**sgm1 Protein sgm1 in Schizosaccharomyces pombe [Q9Y7Y1]**

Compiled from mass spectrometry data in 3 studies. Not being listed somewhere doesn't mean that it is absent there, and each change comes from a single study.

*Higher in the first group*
- thiamine (5 h, slp1 repression) vs 0 h — fission yeast p41-nmt1:slp1 cells grown in EMM — quantified only in 5 h thiamine (n=4)
- thiamine (6 h, slp1 repression) vs 0 h — fission yeast p41-nmt1:slp1 cells grown in EMM — quantified only in 6 h thiamine (n=4)
- phosphate-free medium for 8 h vs before starvation — Schizosaccharomyces pombe whole-cell lysates — 1.4×
- phosphate-free medium for 12 h vs before starvation — Schizosaccharomyces pombe whole-cell lysates — 1.6×
- phosphate-free medium for 24 h vs before starvation — Schizosaccharomyces pombe whole-cell lysates — 1.5×

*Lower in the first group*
- phosphate starvation for 12 h vs phosphate-replete medium — culture medium of Schizosaccharomyces pombe cells grown in defined synthetic medium for 12 h — 1.7× (n=3)